== Mitochondrial assembly of ribosomal large subunit 1 (MALSU1), Sus scrofa ==

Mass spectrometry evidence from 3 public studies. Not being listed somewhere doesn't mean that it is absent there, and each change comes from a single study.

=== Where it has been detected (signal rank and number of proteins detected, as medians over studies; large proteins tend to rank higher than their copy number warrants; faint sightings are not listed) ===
duodenum — rank 1200 of 3500 (1 study)
ileum — rank 1500 of 3300 (1 study)
proximal colon — rank 1600 of 3500 (1 study)
jejunum — rank 1600 of 3500 (1 study)
heart left ventricle — rank 2400 of 3500 (1 study)
anterior pituitary cells — rank 3900 of 6400 (1 study)